# SIRT3 NAD-dependent protein deacetylase in Bos taurus

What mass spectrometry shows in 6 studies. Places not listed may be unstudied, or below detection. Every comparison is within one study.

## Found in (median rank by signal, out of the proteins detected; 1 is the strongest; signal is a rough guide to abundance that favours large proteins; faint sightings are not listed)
- sperm — no. 400 of 1700 (3 studies, 380 to 530)
- kidney — no. 1600 of 5200 (1 study)
- submandibular gland — no. 1600 of 3100 (1 study)

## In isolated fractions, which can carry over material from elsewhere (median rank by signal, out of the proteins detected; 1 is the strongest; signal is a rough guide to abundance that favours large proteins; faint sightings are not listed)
- heart, mitochondria — no. 430 of 3500 (1 study)